ATP5PO – ATP synthase peripheral stalk subunit OSCP, mitochondrial, Oryctolagus cuniculus

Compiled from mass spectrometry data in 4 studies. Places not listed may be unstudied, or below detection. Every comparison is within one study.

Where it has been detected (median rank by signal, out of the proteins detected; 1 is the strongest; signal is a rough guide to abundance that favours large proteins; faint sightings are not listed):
• liver; rank 180 of 800 (3 studies, 140 to 230)
• liver (Oryctolagus cuniculus with Rabbit haemorrhagic disease virus); rank 280 of 1200 (1 study)

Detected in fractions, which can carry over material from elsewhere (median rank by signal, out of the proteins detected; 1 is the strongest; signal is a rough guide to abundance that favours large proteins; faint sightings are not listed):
• sperm, membranes; rank 72 of 680 (1 study)